# Drc3 Dynein regulatory complex subunit 3 in Mus musculus

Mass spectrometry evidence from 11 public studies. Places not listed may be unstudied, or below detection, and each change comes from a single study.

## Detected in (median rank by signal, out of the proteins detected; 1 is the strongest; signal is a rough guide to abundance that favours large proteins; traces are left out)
- heart infarct border zone	rank 1100 of 2900 (1 study)
- dentate gyrus granule cell layer	rank 1900 of 3700 (1 study)
- sperm	rank 2200 of 4600 (2 studies, 2100 to 2200)
- round spermatids	rank 3200 of 6100 (2 studies, 2800 to 3700)
- testis	rank 3500 of 5900 (3 studies, 1100 to 4100)

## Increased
- round spermatids vs late diplotene spermatocytes — sorted male germ cells from mouse testis — 1.5-fold (n=3)
- zygotene vs leptotene spermatocytes — sorted male germ cells from mouse testis — quantified only in Zygotene (n=3)
- early pachytene vs zygotene spermatocytes — sorted male germ cells from mouse testis — 4.4-fold (n=3)

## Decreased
- Tmem232 knockout vs wild type — sperm from the cauda epididymis of 8-week-old male mice — 3.2-fold (n=3)
- Mov10l1 conditional knockout vs littermate control — testes of adult mice — 2.9-fold (n=5)